**Homo sapiens FECH, Ferrochelatase, mitochondrial (entries 1 to 267 of 801)**

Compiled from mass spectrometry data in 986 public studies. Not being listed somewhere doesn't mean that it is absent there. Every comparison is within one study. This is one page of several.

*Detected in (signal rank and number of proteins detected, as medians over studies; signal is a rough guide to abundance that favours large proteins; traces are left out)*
- bone marrow reticulocytes: no. 76 of 1700 (1 study)
- anterior lens capsule: no. 150 of 5500 (1 study)
- prostate tumor orthograft (Homo sapiens with Mus musculus): no. 120 of 3000 (1 study)
- imBMEP-A cells: no. 260 of 3500 (1 study)
- LNCaP cells: no. 390 of 5000 (8 studies, middle half 220 to 510)
- kidney tubulointerstitium: no. 460 of 6800 (1 study)
- cardiac microtissue: no. 340 of 3300 (1 study)
- SET-2 cells: no. 550 of 5900 (1 study)
- prostate tumor xenograft: no. 280 of 1500 (1 study)
- HepaRG cells: no. 400 of 2400 (1 study)
- LNCaP AI cells: no. 700 of 6700 (1 study)
- acute myeloid leukemia cells: no. 580 of 4300 (1 study)
- adipose tissue mast cells: no. 490 of 3000 (1 study)
- skin mast cells: no. 520 of 2900 (1 study)
- pelvis: no. 720 of 5400 (1 study)
- kidney cortex: no. 680 of 4600 (2 studies, 320 to 1000)
- PEO1 cells: no. 800 of 6300 (1 study)
- retinal pigment epithelium: no. 870 of 7100 (1 study)
- left atrium: no. 750 of 5300 (1 study)
- muscle-tendon tissue: no. 570 of 3000 (1 study)
- metastatic pancreatic ductal adenocarcinoma tumor: no. 890 of 7000 (1 study)
- hepatocytes: no. 650 of 3500 (7 studies, 520 to 1000)
- oocytes: no. 490 of 1900 (1 study)
- right atrium: no. 810 of 5200 (2 studies, 740 to 890)
- iPSC-derived microglia: no. 930 of 6500 (3 studies, 540 to 2100)
- myocardium: no. 640 of 2800 (1 study)
- germinal vesicle oocytes: no. 930 of 6000 (1 study)
- vertebral bone marrow: no. 340 of 760 (1 study)
- HEL92.1.7 cells: no. 940 of 5800 (1 study)
- occipital artery: no. 810 of 4200 (1 study)
- cultured adipocytes: no. 980 of 6000 (1 study)
- heart left ventricle: no. 710 of 3100 (5 studies, 480 to 1600)
- UPMM2 cells: no. 700 of 3000 (1 study)
- pericytes: no. 1000 of 6500 (1 study)
- liver: no. 890 of 4700 (20 studies, middle half 760 to 1200)
- cervical squamous cell carcinoma cells: no. 1000 of 6300 (1 study)
- hepatocyte spheroids: no. 740 of 3200 (3 studies, 630 to 1200)
- left ventricle: no. 950 of 5000 (5 studies, 570 to 1200)
- 2-cell embryo: no. 1100 of 6100 (1 study)
- proximal tubular epithelial cells: no. 1100 of 6400 (1 study)
- NCI-H2030 cells: no. 1000 of 5600 (2 studies, 870 to 1200)
- A549 cells (Homo sapiens with Influenza A virus): no. 1200 of 7100 (4 studies, 1100 to 1800)
- heart: no. 820 of 3500 (4 studies, 670 to 1500)
- skin tumor: no. 1100 of 6500 (1 study)
- astrocytes: no. 1100 of 5600 (1 study)
- peripheral blood AML blasts: no. 1100 of 5500 (1 study)
- pelvis bone marrow: no. 1100 of 5500 (1 study)
- UPMM3 cells: no. 820 of 3200 (1 study)
- soleus muscle: no. 980 of 4700 (2 studies, 580 to 1400)
- leukemic stem/progenitor cells: no. 1300 of 7800 (1 study)
- BT-474 cells: no. 1100 of 6100 (3 studies, 690 to 2400)
- MEG-01 cells: no. 1200 of 7300 (2 studies, 830 to 1700)
- CD34+ hematopoietic stem/progenitor cells: no. 1200 of 7000 (1 study)
- type 2 skeletal muscle fibers: no. 640 of 1900 (1 study)
- liver spheroids: no. 910 of 3700 (2 studies, 650 to 1200)
- CA1 region of hippocampus: no. 1100 of 5300 (1 study)
- cultured breast cell line: no. 1200 of 6900 (1 study)
- HFFF2 cells (Homo sapiens with Human betaherpesvirus 5): no. 1200 of 6800 (1 study)
- mobilized peripheral blood CD34+ cells: no. 1400 of 8300 (1 study)
- patient-derived tumoroids: no. 1200 of 6600 (1 study)
- JJN-3 cells: no. 1400 of 8400 (1 study)
- OV231 cells: no. 1300 of 7200 (1 study)
- prostate cancer organoids: no. 1300 of 7100 (1 study)
- interventricular septum: no. 1100 of 5400 (1 study)
- vertebra bone marrow: no. 1100 of 5400 (1 study)
- articular chondrocytes: no. 1300 of 7200 (1 study)
- myospheres: no. 770 of 2500 (1 study)
- kidney: no. 840 of 3000 (9 studies, middle half 450 to 1000)
- HFFF-TERT fibroblasts (Homo sapiens with Human betaherpesvirus 5): no. 1300 of 7000 (2 studies, 1200 to 1400)
- vertebra: no. 1200 of 5700 (1 study)
- AML blasts: no. 1200 of 5800 (2 studies, 1100 to 1300)
- hematopoietic stem cells: no. 920 of 3500 (1 study)
- iPSC-derived cardioids: no. 1100 of 4600 (1 study)
- synovial fibroblasts: no. 1200 of 6000 (1 study)
- hippocampus: no. 1000 of 4100 (4 studies, 900 to 1200)
- H4 cells: no. 1100 of 5100 (1 study)
- SW1710 cells: no. 800 of 2500 (1 study)
- VCaP cells: no. 1300 of 6300 (2 studies, 810 to 1700)
- GSC456 glioblastoma stem cells: no. 1300 of 7000 (1 study)
- premotor cortex: no. 980 of 3700 (1 study)
- HUVEC-CS cells: no. 1200 of 5900 (1 study)
- TEX cells: no. 1300 of 6800 (1 study)
- differentiated neural progenitor cells: no. 1200 of 5900 (1 study)
- cultured cancer cells: no. 1500 of 8300 (1 study)
- right atrial appendage: no. 1000 of 3900 (1 study)
- HFFF2 cells: no. 1400 of 6700 (1 study)
- HBLAK cells: no. 820 of 2400 (1 study)
- SK-BR-3 cells: no. 1200 of 5600 (1 study)
- astrocytes (Homo sapiens with Severe acute respiratory syndrome coronavirus 2): no. 1200 of 5600 (1 study)
- K029A cells: no. 1400 of 6600 (1 study)
- left ventricle myocardium: no. 880 of 2700 (2 studies, 700 to 1100)
- UPMD2 cells: no. 940 of 3200 (1 study)
- COR-L24 cells: no. 1600 of 8500 (1 study)
- type 1 skeletal muscle fibers: no. 730 of 1900 (1 study)
- ME-1 cells: no. 1300 of 5800 (1 study)
- T-ALL cells: no. 1500 of 7500 (1 study)
- AML cells: no. 1300 of 6000 (3 studies, 820 to 1900)
- primary hepatocytes: no. 1200 of 4900 (3 studies, 1100 to 1400)
- skull: no. 1200 of 5100 (1 study)
- Merkel cell carcinoma xenograft tumor (Homo sapiens with Mus musculus): no. 1800 of 11000 (1 study)
- entorhinal cortex: no. 1200 of 4800 (1 study)
- blastocyst: no. 1300 of 5800 (1 study)
- H460 cells: no. 1200 of 4800 (2 studies, 550 to 1800)
- colon cancer cells: no. 1400 of 6100 (1 study)
- astrocytes (Homo sapiens with Human immunodeficiency virus 1 with Severe acute respiratory syndrome coronavirus 2): no. 1300 of 5600 (1 study)
- AMO-1 cells: no. 1300 of 5300 (1 study)
- bone marrow plasma cells: no. 1200 of 4900 (2 studies, 670 to 1800)
- SW48 cells: no. 1000 of 3400 (1 study)
- perirhinal cortex: no. 1200 of 4900 (1 study)
- microglia: no. 1500 of 7200 (1 study)
- peripheral blood leukemia cells: no. 1300 of 5600 (3 studies, 1300 to 1500)
- iPSC-derived myoblasts: no. 1400 of 5700 (1 study)
- pericytes (Homo sapiens with Severe acute respiratory syndrome coronavirus 2): no. 1500 of 6500 (1 study)
- enteroids: no. 1400 of 6300 (1 study)
- KG-1a cells: no. 1400 of 6000 (1 study)
- iPSC-derived cardiomyocytes: no. 1400 of 6000 (7 studies, 840 to 3300)
- intervertebral disc: no. 680 of 1400 (1 study)
- prefrontal cortex: no. 1300 of 5000 (2 studies, 960 to 1600)
- HCCLM3 cells: no. 1400 of 5800 (1 study)
- iPSC-derived endothelial cells: no. 1500 of 6700 (1 study)
- midbrain organoids: no. 1500 of 6300 (1 study)
- ovarian clear cell carcinoma cells: no. 1500 of 6100 (1 study)
- nasal mucosa: no. 1200 of 4000 (1 study)
- melanoma: no. 1600 of 7300 (1 study)
- peripheral blood leukocytes: no. 1200 of 4100 (1 study)
- synovial membrane: no. 1600 of 7000 (1 study)
- left atrial appendage: no. 890 of 2200 (1 study)
- SNU-C5 cells (Homo sapiens with Escherichia coli): no. 1800 of 9100 (1 study)
- pericytes (Homo sapiens with Human immunodeficiency virus 1 with Severe acute respiratory syndrome coronavirus 2): no. 1600 of 6500 (1 study)
- CD34+ bone marrow cells: no. 1200 of 4100 (1 study)
- skeletal muscle fibers: no. 900 of 2200 (7 studies, 780 to 1300)
- SKOV3-IP1 cells: no. 1500 of 6300 (1 study)
- cerebral cortex: no. 1400 of 5500 (5 studies, 1300 to 1600)
- MCF10A cells: no. 1500 of 6000 (8 studies, middle half 1400 to 2400)
- renal proximal tubular epithelial cells (Homo sapiens with BK polyomavirus): no. 1700 of 7500 (1 study)
- renal proximal tubular epithelial cells: no. 1700 of 7500 (1 study)
- skin-derived mast cells: no. 1300 of 4100 (1 study)
- A549 cells (Homo sapiens with Human adenovirus C serotype 5): no. 1500 of 5600 (1 study)
- fibroblasts (Homo sapiens with human cytomegalovirus): no. 1600 of 6600 (1 study)
- cardiac organoids: no. 1500 of 5200 (2 studies, 1100 to 1900)
- K562 cells: no. 1600 of 6100 (21 studies, middle half 1300 to 2500)
- prostate cancer cells: no. 1700 of 7100 (3 studies, 520 to 2800)
- SNU-C5 cells: no. 1800 of 8000 (1 study)
- iPSC-derived macrophages: no. 1400 of 4500 (4 studies, 430 to 1900)
- intervertebral disc (Homo sapiens with Mycobacterium tuberculosis): no. 760 of 1400 (1 study)
- N/TERT-1 keratinocytes: no. 1700 of 6900 (1 study)
- lentoid bodies: no. 1900 of 8700 (1 study)
- A549 cells (Homo sapiens with Simian adenovirus Y25 with Severe acute respiratory syndrome coronavirus 2): no. 1600 of 6400 (1 study)
- lung: no. 1600 of 5800 (5 studies, 1500 to 2500)
- pleura: no. 1500 of 5500 (1 study)
- skeletal muscle: no. 950 of 2100 (16 studies, middle half 820 to 1100)
- induced hepatocytes: no. 1600 of 5900 (1 study)
- iPSC-derived dopaminergic neurons: no. 1900 of 8800 (1 study)
- skeletal muscle myotubes: no. 1200 of 3400 (2 studies, 1000 to 1400)
- LP-1 cells: no. 1900 of 8100 (1 study)
- temporal cortex: no. 1400 of 4800 (2 studies, 1300 to 1600)
- Flp-In 293 cells: no. 1800 of 7700 (1 study)
- D283 Med cells: no. 2100 of 9600 (1 study)
- frontal cortex: no. 1300 of 3900 (4 studies, 1100 to 2500)
- temporal artery: no. 1400 of 4200 (1 study)
- adrenal medulla: no. 1000 of 2400 (1 study)
- dorsolateral prefrontal cortex: no. 1100 of 2800 (1 study)
- OV81.2 cells: no. 1800 of 7200 (1 study)
- bladder cancer cell lines: no. 1500 of 4900 (1 study)
- KG-1 cells: no. 1700 of 6000 (1 study)
- glioblastoma primary cells: no. 1200 of 3200 (1 study)
- CD4+CCR6+ T cells: no. 1600 of 5000 (1 study)
- thymus: no. 1200 of 3100 (1 study)
- Jurkat cells: no. 1800 of 6200 (17 studies, middle half 1400 to 1900)
- OCI-Ly1 cells: no. 2000 of 7900 (1 study)
- kidney tubules: no. 1600 of 5000 (1 study)
- A549 cells: no. 1800 of 6300 (26 studies, middle half 1500 to 2200)
- A-498 cells: no. 1600 of 5300 (2 studies, 1200 to 2100)
- head and neck squamous cell carcinoma tumor: no. 2200 of 9200 (1 study)
- craniopharyngioma: no. 1400 of 3600 (1 study)
- hepatic stellate cells: no. 1800 of 6400 (1 study)
- reticulocytes: no. 770 of 1200 (1 study)
- fibroblasts (Homo sapiens with Murine respirovirus): no. 1900 of 7300 (1 study)
- NCI-H929 cells: no. 2100 of 8500 (1 study)
- parietal cortex: no. 1400 of 3700 (1 study)
- iPSC-derived astrocytes: no. 1900 of 6900 (3 studies, 1600 to 3300)
- testis: no. 1700 of 5700 (1 study)
- 22Rv1 cells: no. 1600 of 5100 (8 studies, middle half 1100 to 2100)
- NCI-H23 cells: no. 1800 of 6100 (2 studies, 1400 to 2200)
- bone marrow mesenchymal stromal cells: no. 1600 of 4800 (2 studies, 1400 to 1900)
- HCT-15 cells: no. 1700 of 5400 (1 study)
- right ventricle myocardium: no. 1200 of 2600 (1 study)
- SK-N-SH cells (Homo sapiens with Severe acute respiratory syndrome coronavirus 2): no. 1600 of 4600 (1 study)
- HEK293 cells: no. 1900 of 6800 (36 studies, middle half 1600 to 2500)
- A549-hACE2 cells (Homo sapiens with Severe acute respiratory syndrome coronavirus 2): no. 1900 of 6700 (1 study)
- differentiated neurons: no. 1300 of 3200 (1 study)
- paraganglioma: no. 1400 of 3500 (1 study)
- Ishikawa cells: no. 1700 of 5400 (2 studies, 1700 to 1800)
- 92-1 cells: no. 1300 of 2900 (1 study)
- bile duct: no. 1600 of 4600 (1 study)
- skull bone marrow: no. 1600 of 4300 (1 study)
- DKFZ-BT66 cells: no. 1800 of 5700 (1 study)
- U937 cells: no. 1800 of 5800 (5 studies, 1400 to 2600)
- fibroblasts (Homo sapiens with Human betaherpesvirus 5): no. 2000 of 6900 (1 study)
- thoracic aorta: no. 2000 of 6800 (1 study)
- Flp-In T-REx 293 cells: no. 2200 of 8300 (1 study)
- A549-hACE2 cells: no. 2000 of 6700 (1 study)
- H1299 cells: no. 2100 of 7500 (2 studies, 1500 to 2700)
- dermal fibroblasts: no. 1800 of 5700 (8 studies, middle half 1800 to 2300)
- adrenal gland: no. 1900 of 6300 (3 studies, 1100 to 2100)
- HFF-1 cells (Homo sapiens with Human betaherpesvirus 5): no. 1700 of 5100 (1 study)
- WM239A cells: no. 2100 of 7200 (1 study)
- temporal lobe: no. 1500 of 3800 (1 study)
- BT-549 cells: no. 2000 of 7000 (3 studies, 1900 to 3100)
- Hs 578T cells: no. 1900 of 5800 (1 study)
- HLE-B3 cells: no. 1700 of 4600 (1 study)
- DKFZ-BT40 cells: no. 1800 of 5600 (1 study)
- QBI-293 cells: no. 2100 of 7000 (1 study)
- 293T cells: no. 2100 of 7600 (1 study)
- myotubes: no. 1200 of 2500 (1 study)
- 293T cells (Homo sapiens with Severe acute respiratory syndrome coronavirus 2): no. 2200 of 7600 (1 study)
- UT-7 cells: no. 1900 of 5900 (1 study)
- SK-MEL-239 cells: no. 1700 of 4700 (1 study)
- A549 cells (Homo sapiens with Severe acute respiratory syndrome coronavirus 2): no. 1600 of 4100 (4 studies, 1500 to 1800)
- brown adipocytes: no. 1400 of 3100 (1 study)
- iPSC-derived retinal pigment epithelium: no. 2200 of 7600 (1 study)
- low-grade serous ovarian carcinoma cell lines: no. 1900 of 5500 (1 study)
- Huh7 cells (Homo sapiens with Severe acute respiratory syndrome coronavirus 2): no. 2200 of 7600 (1 study)
- MM.1S cells: no. 1900 of 5600 (8 studies, middle half 1400 to 2200)
- granulosa cells: no. 1600 of 4000 (4 studies, 1100 to 2900)
- endometrium: no. 1600 of 4000 (1 study)
- motor cortex: no. 1400 of 3000 (1 study)
- Caco-2 cells: no. 2100 of 6800 (3 studies, 1900 to 2800)
- HFE cells: no. 1000 of 1700 (1 study)
- NCI-H660 cells: no. 2500 of 9500 (1 study)
- HCT116 cells: no. 2000 of 5700 (29 studies, middle half 1600 to 2300)
- RH36 cells: no. 1700 of 4300 (1 study)
- adipocytes: no. 1600 of 3700 (2 studies, 1500 to 1600)
- cytotrophoblast progenitor cells: no. 1400 of 2900 (1 study)
- intestinal epithelial cell monolayers: no. 1900 of 5500 (1 study)
- LS180 cells: no. 2700 of 11000 (1 study)
- T-REx-293 cells: no. 2200 of 7100 (2 studies, 2100 to 2200)
- amygdala: no. 1100 of 1700 (1 study)
- HSMM-C3 cells: no. 1700 of 4100 (1 study)
- MD55A3 cells: no. 2300 of 7700 (1 study)
- VL-17A cells: no. 2000 of 6100 (1 study)
- placental villi (Homo sapiens with Zika virus): no. 1500 of 3200 (1 study)
- substantia nigra: no. 1900 of 5000 (2 studies, 1500 to 2200)
- RC-K8 cells: no. 2300 of 7800 (1 study)
- A549 cells (Homo sapiens with Influenza B virus): no. 1900 of 5300 (1 study)
- HFFF-TERT fibroblasts (Homo sapiens with human cytomegalovirus): no. 2000 of 5800 (1 study)
- fibroblasts: no. 2200 of 7000 (4 studies, 1900 to 2500)
- brainstem: no. 1700 of 4000 (1 study)
- glioma stem cells: no. 2200 of 7000 (3 studies, 1900 to 3400)
- brain: no. 1900 of 5100 (3 studies, 1600 to 2900)
- MCF-7 cells: no. 2000 of 5400 (24 studies, middle half 1400 to 2400)
- monocyte-derived macrophages: no. 1900 of 5000 (8 studies, middle half 1600 to 2400)
- NUGC-4 cells: no. 1300 of 2300 (1 study)
- MRC-5 cells: no. 2100 of 5900 (1 study)
- medulloblastoma: no. 2300 of 7700 (2 studies, 2100 to 2600)
- RPE1 cells: no. 1800 of 4600 (3 studies, 1600 to 3100)
- KARPAS-45 cells: no. 1600 of 3400 (1 study)
- placental villi: no. 1500 of 3200 (1 study)
- MRC-5 cells (Homo sapiens with Simian adenovirus Y25 with Severe acute respiratory syndrome coronavirus 2): no. 2100 of 5900 (1 study)
- HMy2.C1R cells: no. 2400 of 7700 (1 study)
- H226 cells: no. 1500 of 3100 (1 study)
- KBM-7 cells: no. 2400 of 7500 (1 study)
- lung tumor: no. 1900 of 4700 (5 studies, 1300 to 2500)
- peripheral blood mononuclear cells: no. 2100 of 6100 (4 studies, 1900 to 3400)
- SK-N-SH cells: no. 1600 of 3300 (1 study)
- cerebellum: no. 1700 of 3700 (5 studies, 1300 to 1800)
- valve interstitial cells: no. 2400 of 7600 (1 study)